Schizosaccharomyces pombe mug166 (Meiotically up-regulated gene 166 protein)

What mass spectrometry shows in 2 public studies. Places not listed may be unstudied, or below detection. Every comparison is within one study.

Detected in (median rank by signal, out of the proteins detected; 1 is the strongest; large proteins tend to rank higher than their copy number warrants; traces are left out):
* cultured cells  rank 760 of 2300 (1 study)

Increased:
* phosphate-free medium for 8 h vs before starvation — Schizosaccharomyces pombe whole-cell lysates — 1.5-fold
* phosphate-free medium for 12 h vs before starvation — Schizosaccharomyces pombe whole-cell lysates — 1.6-fold
* phosphate-free medium for 24 h vs before starvation — Schizosaccharomyces pombe whole-cell lysates — 1.7-fold